**Oryza sativa SSI2 Stearoyl-[acyl-carrier-protein] 9-desaturase 2, chloroplastic [Q8S059]**

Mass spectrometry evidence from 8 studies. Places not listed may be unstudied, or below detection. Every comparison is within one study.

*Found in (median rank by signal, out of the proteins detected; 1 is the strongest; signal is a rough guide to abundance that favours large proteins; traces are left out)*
  shoot; rank 830 of 4300 (1 study)
  shoot (Oryza sativa with Rhizoctonia solani); rank 870 of 4300 (1 study)
  seed; rank 1200 of 6000 (1 study)
  anther; rank 920 of 1700 (1 study)
  leaf; rank 2000 of 6200 (5 studies, 710 to 3500)
  seedling; rank 1800 of 4200 (1 study)

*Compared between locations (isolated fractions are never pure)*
  seed vs leaf [Oryza sativa]: 4.2-fold higher (n=3)